Bos taurus DKKL1 – Dickkopf-like 1 (Soggy)

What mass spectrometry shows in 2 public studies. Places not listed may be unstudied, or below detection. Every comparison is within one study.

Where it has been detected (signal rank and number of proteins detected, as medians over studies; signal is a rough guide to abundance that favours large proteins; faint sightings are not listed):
anterior pituitary | no. 960 of 3800 (1 study)
sperm | no. 1200 of 2500 (1 study)

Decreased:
anterior pituitary gland of 21-week-old Angus heifer calves | high plane of nutrition vs moderate plane of nutrition | 1.8x (n=12)